## Gossypium hirsutum 14-3-3-like protein (LOC107934138)

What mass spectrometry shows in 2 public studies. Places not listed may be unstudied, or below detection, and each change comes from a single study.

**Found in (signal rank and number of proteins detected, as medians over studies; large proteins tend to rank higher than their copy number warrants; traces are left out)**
anther	#100 of 3100 (1 study)
pollen, uninucleate microspore stage	#270 of 4400 (1 study)
leaf	#230 of 3000 (1 study)
pollen, tetrad stage	#370 of 4400 (1 study)
mature pollen	#450 of 4400 (1 study)
pollen, binucleate microspore stage	#470 of 4500 (1 study)
pollen	#280 of 810 (1 study)